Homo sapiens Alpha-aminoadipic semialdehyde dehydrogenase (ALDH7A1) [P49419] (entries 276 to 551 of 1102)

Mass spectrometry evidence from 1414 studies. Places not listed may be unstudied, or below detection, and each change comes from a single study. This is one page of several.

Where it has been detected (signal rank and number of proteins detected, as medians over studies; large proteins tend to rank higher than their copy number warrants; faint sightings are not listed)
- H9 embryonic stem cells | no. 500 of 4600 (1 study)
- cardiac organoids | no. 540 of 5200 (2 studies, 480 to 600)
- CuFi-5 cells | no. 450 of 3700 (1 study)
- HFFF-TERT fibroblasts (Homo sapiens with Vaccinia virus) | no. 620 of 6900 (2 studies, 520 to 730)
- SK-N-BE(2)-C cells | no. 510 of 4700 (1 study)
- blood outgrowth endothelial cells | no. 680 of 8300 (1 study)
- exocrine pancreas | no. 570 of 5800 (2 studies, 480 to 660)
- cardiac microtissue | no. 430 of 3300 (1 study)
- A431/CCKBR cells | no. 450 of 3500 (1 study)
- SW480 cells | no. 610 of 6500 (9 studies, middle half 500 to 790)
- colon organoids | no. 440 of 3300 (3 studies, 340 to 730)
- H441 cells | no. 660 of 7600 (3 studies, 440 to 860)
- VM-Cub-1 cells | no. 370 of 2400 (1 study)
- UPMD2 cells | no. 430 of 3200 (1 study)
- RD cells | no. 670 of 7700 (2 studies, 490 to 850)
- Flp-In 293 cells | no. 670 of 7700 (1 study)
- brown adipocytes | no. 420 of 3100 (1 study)
- trophectoderm-like cells | no. 710 of 8600 (1 study)
- skin epidermis | no. 120 of 240 (1 study)
- hepatocyte-like cells | no. 440 of 3300 (1 study)
- bronchial epithelial cells (Homo sapiens with Severe acute respiratory syndrome coronavirus 2) | no. 560 of 5400 (1 study)
- H1299 cells | no. 660 of 7300 (3 studies, 390 to 1600)
- 2102Ep cells | no. 440 of 3200 (1 study)
- iPSC-derived cardiomyocyte differentiation culture | no. 510 of 4400 (1 study)
- cancer cell lines | no. 640 of 6900 (2 studies, 390 to 890)
- MKL-1 cells (Homo sapiens with Merkel cell polyomavirus) | no. 480 of 3900 (1 study)
- HFFF-TERT fibroblasts (Homo sapiens with Human betaherpesvirus 5) | no. 650 of 7000 (2 studies, 370 to 930)
- patient-derived glioblastoma cells | no. 500 of 4100 (1 study)
- cultured cancer cells | no. 710 of 8300 (1 study)
- OVCAR-3 cells | no. 670 of 7300 (3 studies, 630 to 1100)
- pluripotent stem cells | no. 590 of 5600 (1 study)
- HEK293 cells | no. 580 of 5500 (51 studies, middle half 450 to 790)
- astrocytes | no. 500 of 4000 (3 studies, 430 to 710)
- jejunal enterocytes | no. 620 of 6200 (1 study)
- paraganglioma | no. 460 of 3500 (1 study)
- LPS141 cells | no. 640 of 6600 (1 study)
- dermal microvascular endothelial cells | no. 640 of 6700 (2 studies, 510 to 780)
- glioblastoma | no. 460 of 3400 (8 studies, middle half 370 to 570)
- SK-N-BE(2) cells (Homo sapiens with Human alphaherpesvirus 3) | no. 590 of 5600 (1 study)
- U251 cells | no. 590 of 5400 (3 studies, 570 to 730)
- kidney organoids | no. 490 of 3800 (2 studies, 420 to 570)
- bronchial epithelial cells (Homo sapiens with Severe acute respiratory syndrome-related coronavirus) | no. 590 of 5400 (1 study)
- gingival epithelial cells | no. 270 of 1100 (1 study)
- NT2-D1 cells | no. 560 of 4800 (1 study)
- SW480 and SW620 cells | no. 490 of 3700 (1 study)
- 1411H cells | no. 370 of 2100 (1 study)
- interventricular septum | no. 600 of 5400 (1 study)
- breast | no. 390 of 2300 (6 studies, 220 to 680)
- Hep3B2.1-7 cells | no. 660 of 6600 (1 study)
- bone marrow stromal stem cells | no. 500 of 3700 (1 study)
- pancreas | no. 420 of 2600 (7 studies, 180 to 720)
- placenta barrier model | no. 690 of 7000 (1 study)
- SH-SY5Y cells | no. 700 of 7100 (15 studies, middle half 540 to 860)
- AGS cells | no. 600 of 5300 (3 studies, 540 to 640)
- kidney tubular epithelial cells | no. 800 of 9200 (1 study)
- LNCaP-abl cells | no. 360 of 1900 (1 study)
- midbrain organoids | no. 550 of 4400 (2 studies, 390 to 720)
- alveoli | no. 310 of 1400 (1 study)
- RMG-1 cells | no. 420 of 2500 (1 study)
- SK-HEP-1 cells | no. 510 of 3600 (1 study)
- lentoid bodies | no. 790 of 8700 (1 study)
- left atrial appendage | no. 390 of 2200 (1 study)
- kidney endothelial cells | no. 780 of 8500 (1 study)
- T-ALL cells | no. 730 of 7500 (1 study)
- Tig120 fibroblasts | no. 500 of 3500 (1 study)
- urothelial tumoroids | no. 530 of 3800 (1 study)
- liver metastasis | no. 720 of 7000 (1 study)
- chorionic villi | no. 290 of 1100 (2 studies, 150 to 420)
- dental pulp stem cells | no. 570 of 4400 (1 study)
- gastric cancer cell lines | no. 750 of 7500 (1 study)
- placenta | no. 340 of 1600 (3 studies, 120 to 360)
- H4 neuroglioma cells | no. 510 of 3500 (1 study)
- iPSC-derived astrocytes (Homo sapiens with JC polyomavirus) | no. 760 of 7600 (1 study)
- VL-17A cells | no. 680 of 6100 (1 study)
- meibomian gland carcinoma cells | no. 540 of 3800 (1 study)
- renal proximal tubular epithelial cells | no. 760 of 7500 (1 study)
- ARPE-19 cells | no. 710 of 6600 (2 studies, 680 to 740)
- dermal fibroblasts | no. 640 of 5300 (10 studies, middle half 590 to 780)
- HPAC cells | no. 430 of 2400 (3 studies, 240 to 530)
- luminal progenitor cells | no. 680 of 5800 (1 study)
- ChiPS4 cells | no. 550 of 3900 (1 study)
- renal proximal tubular epithelial cells (Homo sapiens with BK polyomavirus) | no. 770 of 7500 (1 study)
- EBC-1 cells | no. 740 of 7100 (1 study)
- oral squamous cell carcinoma tissue | no. 370 of 1700 (1 study)
- carotid artery | no. 420 of 2200 (1 study)
- lung endothelial cells | no. 830 of 8500 (1 study)
- bronchial epithelial cells | no. 550 of 3700 (3 studies, 320 to 680)
- colorectal cancer organoids | no. 610 of 4600 (4 studies, 560 to 900)
- RH36 cells | no. 590 of 4300 (1 study)
- intestine | no. 460 of 2600 (1 study)
- A549 cells | no. 710 of 6100 (30 studies, middle half 590 to 950)
- glioblastoma primary cells | no. 510 of 3200 (1 study)
- heart left ventricle | no. 500 of 3100 (5 studies, 360 to 670)
- infrarenal aorta | no. 440 of 2300 (1 study)
- pancreatic neuroendocrine neoplasm | no. 760 of 7000 (1 study)
- colon mucosa | no. 560 of 3700 (4 studies, 430 to 840)
- A549 cells (Homo sapiens with Severe acute respiratory syndrome coronavirus 2) | no. 580 of 4100 (4 studies, 510 to 690)
- double-positive cells | no. 690 of 5800 (1 study)
- iPSC-derived midbrain progenitor cells | no. 740 of 6700 (1 study)
- LS180 cells | no. 950 of 11000 (1 study)
- melanoma | no. 780 of 7300 (3 studies, 620 to 930)
- SW1463 cells | no. 850 of 8600 (1 study)
- lung adenocarcinoma cells | no. 690 of 5600 (3 studies, 450 to 3400)
- NLF cells | no. 550 of 3600 (1 study)
- NCI-H1568 cells | no. 780 of 7200 (1 study)
- hepatic stellate cells | no. 740 of 6400 (1 study)
- iPSC-derived midbrain dopaminergic neurons | no. 760 of 6800 (2 studies, 680 to 850)
- SK-N-SH cells (Homo sapiens with Severe acute respiratory syndrome coronavirus 2) | no. 630 of 4600 (1 study)
- MFM223 and MDA-MB-231 cells | no. 770 of 6900 (1 study)
- triple-negative breast cancer cells | no. 440 of 2300 (1 study)
- skin | no. 420 of 2000 (13 studies, middle half 360 to 600)
- aortic endothelial cells | no. 730 of 6100 (2 studies, 600 to 870)
- T-REx-293 cells | no. 790 of 7100 (2 studies, 680 to 890)
- glioblastoma stem cells | no. 510 of 2900 (2 studies, 440 to 570)
- BEAS-2B cells | no. 470 of 2500 (3 studies, 190 to 800)
- UMRC-2 cells | no. 460 of 2400 (1 study)
- Expi293F cells | no. 550 of 3400 (1 study)
- BJ-5ta cells | no. 760 of 6400 (1 study)
- Ishikawa cells | no. 700 of 5400 (2 studies, 640 to 760)
- 92-1 cells | no. 520 of 2900 (1 study)
- A549 cells (Homo sapiens with Influenza A virus) | no. 810 of 7100 (4 studies, 570 to 1200)
- cancer-associated fibroblasts | no. 790 of 6700 (2 studies, 600 to 980)
- air-liquid interface bronchial epithelial cultures (Homo sapiens with Rhinovirus C) | no. 420 of 1900 (1 study)
- cardiac endothelial cells | no. 880 of 8400 (1 study)
- HCT116 cells | no. 690 of 5100 (32 studies, middle half 580 to 840)
- HT-1080 cells | no. 680 of 5000 (5 studies, 670 to 1000)
- IMR-32 cells | no. 540 of 3200 (1 study)
- pancreatic islets | no. 660 of 4700 (3 studies, 320 to 890)
- head and neck squamous cell carcinoma tumor | no. 930 of 9200 (1 study)
- Huh7 cells | no. 810 of 7000 (12 studies, middle half 590 to 890)
- sperm | no. 620 of 4000 (7 studies, 410 to 1900)
- GP2d cells | no. 770 of 6200 (1 study)
- stem cell-derived islets | no. 670 of 4700 (1 study)
- hCMEC/D3 cells | no. 730 of 5500 (2 studies, 250 to 1200)
- SU-DIPGXIII cells | no. 500 of 2600 (1 study)
- jejunal mucosa | no. 790 of 6400 (1 study)
- amygdala | no. 410 of 1700 (1 study)
- JHOC-5 cells | no. 820 of 6900 (2 studies, 760 to 870)
- stratum corneum | no. 590 of 3500 (1 study)
- aortic valve | no. 620 of 3800 (1 study)
- HMC3 cells | no. 900 of 8100 (2 studies, 610 to 1200)
- glomeruli | no. 400 of 1600 (3 studies, 250 to 400)
- MDA-MB-231 cells | no. 640 of 4200 (39 studies, middle half 550 to 910)
- Ewing sarcoma cells | no. 860 of 7300 (1 study)
- liver endothelial cells | no. 920 of 8400 (1 study)
- BE(2)-C cells | no. 740 of 5400 (2 studies, 650 to 830)
- endothelial colony forming cells | no. 920 of 8300 (1 study)
- SW1990 cells | no. 840 of 7000 (1 study)
- brain endothelial cells | no. 930 of 8500 (1 study)
- HPDE cells | no. 510 of 2500 (1 study)
- vagina (microbial community with Homo sapiens) | no. 230 of 520 (1 study)
- endothelial cells | no. 520 of 2700 (2 studies, 360 to 680)
- HaCaT cells (Homo sapiens with Human alphaherpesvirus 1) | no. 770 of 5800 (1 study)
- liver microtissues | no. 370 of 1300 (1 study)
- DKFZ-BT40 cells | no. 760 of 5600 (1 study)
- uterine fluid | no. 500 of 2400 (1 study)
- breast tumor | no. 650 of 4100 (7 studies, 260 to 1300)
- gingival fibroblasts (Homo sapiens with Human alphaherpesvirus 1) | no. 730 of 5200 (1 study)
- SU.86.86 cells | no. 910 of 7900 (1 study)
- metastatic pancreatic ductal adenocarcinoma tumor | no. 860 of 7000 (1 study)
- colorectal tumor | no. 650 of 4000 (5 studies, 620 to 980)
- Huh-7 Lunet cells | no. 540 of 2700 (1 study)
- esophagus | no. 540 of 2800 (6 studies, 290 to 850)
- bone marrow mesenchymal progenitor cells | no. 610 of 3500 (1 study)
- HCCLM3 cells | no. 790 of 5800 (1 study)
- bone marrow stromal cells | no. 550 of 2800 (2 studies, 510 to 590)
- anus | no. 520 of 2600 (1 study)
- urinary bladder | no. 710 of 4600 (1 study)
- microglia | no. 890 of 7200 (1 study)
- iPSC-derived microglia | no. 730 of 4800 (4 studies, 540 to 1300)
- limbal epithelial stem cells | no. 680 of 4100 (1 study)
- HEK293T cells | no. 750 of 5100 (48 studies, middle half 550 to 980)
- LN-229 cells | no. 470 of 2000 (2 studies, 420 to 510)
- olfactory mucosa | no. 610 of 3300 (1 study)
- neurons | no. 800 of 5800 (1 study)
- SNU-387 cells | no. 840 of 6300 (2 studies, 670 to 1000)
- NCI-H838 cells | no. 600 of 3100 (1 study)
- MCF-7 cells | no. 720 of 4600 (33 studies, middle half 490 to 990)
- A549-ACE2 cells (Homo sapiens with Severe acute respiratory syndrome coronavirus 2) | no. 810 of 5700 (3 studies, 490 to 1500)
- colon | no. 710 of 4300 (9 studies, middle half 650 to 800)
- aortic smooth muscle cells | no. 780 of 5300 (1 study)
- lung tumor | no. 740 of 4700 (5 studies, 500 to 1300)
- pleura | no. 810 of 5500 (1 study)
- 1BR3-hTERT cells | no. 930 of 7400 (1 study)
- RKO cells | no. 750 of 4700 (8 studies, middle half 650 to 920)
- HFF-1 cells | no. 740 of 4700 (4 studies, 670 to 1200)
- skeletal muscle myotubes | no. 640 of 3400 (2 studies, 490 to 790)
- HCA2 fibroblasts | no. 480 of 2000 (1 study)
- ocular surface | no. 440 of 1600 (1 study)
- OECM-1 cells | no. 890 of 6700 (1 study)
- DAOY cells | no. 840 of 5900 (2 studies, 640 to 1000)
- cartilage | no. 270 of 620 (1 study)
- urothelial cells | no. 950 of 7500 (1 study)
- intestinal organoid monolayers (Homo sapiens with microbial community) | no. 880 of 6300 (1 study)
- A-498 cells | no. 800 of 5300 (2 studies, 690 to 920)
- colorectal adenoma | no. 800 of 5200 (2 studies, 710 to 880)
- NCH82 cells | no. 560 of 2600 (1 study)
- liver sinusoidal endothelial cells | no. 910 of 6800 (1 study)
- fibroblastic foci | no. 500 of 2000 (2 studies, 220 to 760)
- HFF cells infected with parasites (Toxoplasma gondii with Homo sapiens) | no. 710 of 4000 (1 study)
- SW620 cells | no. 790 of 5000 (6 studies, 560 to 1000)
- A549-ACE2 cells | no. 840 of 5700 (3 studies, 520 to 1500)
- HCC38 cells | no. 350 of 960 (1 study)
- keratinocytes | no. 720 of 4100 (6 studies, 390 to 960)
- skin fibroblasts | no. 720 of 4100 (9 studies, middle half 370 to 1200)
- HGEK-16 gingival keratinocytes (Homo sapiens with Aggregatibacter aphrophilus with Aggregatibacter actinomycetemcomitans) | no. 650 of 3300 (1 study)
- granulosa cells | no. 720 of 4000 (4 studies, 590 to 1200)
- right atrial appendage | no. 710 of 3900 (1 study)
- ME-1 cells | no. 860 of 5800 (1 study)
- SGBS preadipocytes | no. 580 of 2600 (1 study)
- ERα-CALUX cells | no. 780 of 4700 (1 study)
- prostate cancer cells | no. 1000 of 8400 (2 studies, 810 to 1300)
- LM2 cells | no. 980 of 7400 (1 study)
- A673 cells | no. 880 of 5900 (2 studies, 620 to 1100)
- glioma stem cells | no. 960 of 7000 (3 studies, 650 to 1200)
- KGN cells | no. 730 of 4100 (3 studies, 600 to 1300)
- heart | no. 600 of 2800 (5 studies, 290 to 740)
- dermis | no. 580 of 2500 (2 studies, 540 to 610)
- CFPAC-1 cells | no. 540 of 2200 (2 studies, 490 to 580)
- MelJuSo cells | no. 820 of 5000 (2 studies, 620 to 1000)
- OVCAR-8 cells | no. 900 of 6000 (3 studies, 780 to 1100)
- urothelial cells (Homo sapiens with BK polyomavirus) | no. 1000 of 7500 (1 study)
- iPSC-derived macrophages | no. 780 of 4500 (4 studies, 600 to 1100)
- HFF-1 cells (Homo sapiens with Human betaherpesvirus 5) | no. 830 of 5100 (1 study)
- HGEK-16 gingival keratinocytes (Homo sapiens with Aggregatibacter aphrophilus) | no. 670 of 3300 (1 study)
- NCM460 cells | no. 430 of 1300 (1 study)
- foreskin fibroblasts | no. 640 of 3000 (3 studies, 470 to 920)
- A375 cells | no. 880 of 5600 (14 studies, middle half 720 to 960)
- colon cancer cells | no. 920 of 6100 (1 study)
- seminal vesicle | no. 500 of 1800 (1 study)
- muscle-tendon tissue | no. 650 of 3000 (1 study)
- HPNE cells | no. 840 of 4900 (1 study)
- epidermal keratinocytes | no. 650 of 2900 (3 studies, 510 to 680)
- BT40 cells | no. 810 of 4600 (1 study)
- articular chondrocytes | no. 1000 of 7200 (1 study)
- AsPC-1 cells | no. 760 of 4000 (3 studies, 490 to 930)
- Huh1 cells | no. 920 of 5900 (2 studies, 600 to 1200)
- HD-MB03 cells | no. 790 of 4300 (2 studies, 770 to 810)
- epidermis | no. 520 of 1900 (5 studies, 340 to 870)
- A431 cells | no. 940 of 6200 (4 studies, 490 to 1800)
- coronary artery endothelial cells | no. 750 of 3900 (4 studies, 470 to 950)
- DU145 cells | no. 950 of 6200 (2 studies, 670 to 1200)
- NCI-H1975 cells | no. 900 of 5500 (2 studies, 640 to 1200)
- tumor pericytes | no. 910 of 5600 (1 study)
- dermal interstitial fluid | no. 440 of 1300 (1 study)
- myoblasts | no. 630 of 2700 (2 studies, 420 to 840)
- HGEK-16 gingival keratinocytes | no. 680 of 3100 (1 study)
- brain capillary | no. 240 of 390 (1 study)
- AC16 cells | no. 990 of 6500 (2 studies, 710 to 1300)
- fibroblasts (Homo sapiens with human cytomegalovirus) | no. 1000 of 6600 (1 study)
- SUIT-2.028 cells | no. 520 of 1700 (1 study)
- cortical plate | no. 630 of 2600 (1 study)
- myotubes | no. 630 of 2500 (3 studies, 390 to 840)
- QH cells | no. 750 of 3500 (1 study)
- SW1710 cells | no. 640 of 2500 (1 study)
- oral squamous cell carcinoma | no. 860 of 4600 (1 study)
- brain parenchyma | no. 300 of 570 (1 study)
- RPTEC/TERT1 cells | no. 740 of 3300 (2 studies, 660 to 820)
- LGG275 astrocytoma cells | no. 940 of 5300 (1 study)
- HAP1 cells | no. 1100 of 7000 (12 studies, middle half 1000 to 1100)
- amniotic fluid cells | no. 670 of 2700 (1 study)
- upper respiratory tract swabs (Homo sapiens with Severe acute respiratory syndrome coronavirus 2) | no. 450 of 1200 (1 study)
- cerebral arteries | no. 270 of 430 (1 study)
- HaCaT cells | no. 650 of 2500 (9 studies, middle half 520 to 760)
- sensorimotor cortex | no. 740 of 3200 (1 study)
- SK-N-SH cells | no. 750 of 3300 (1 study)
- vestibular schwannoma | no. 300 of 530 (1 study)
- hTERT-BJ-5ta fibroblasts | no. 630 of 2300 (1 study)
- Hs 766T cells | no. 640 of 2400 (2 studies, 520 to 770)
- tear fluid | no. 680 of 2700 (6 studies, 350 to 860)
- Kasumi-1 cells | no. 930 of 5000 (2 studies, 730 to 1100)
- HFFF2 cells (Homo sapiens with Human betaherpesvirus 5) | no. 1100 of 6800 (1 study)
- SF188 cells | no. 690 of 2800 (1 study)
- pancreatic tumor | no. 940 of 5100 (4 studies, 380 to 1000)
- neuroblastoma cells | no. 520 of 1600 (3 studies, 470 to 1100)
- OV231 cells | no. 1100 of 7200 (1 study)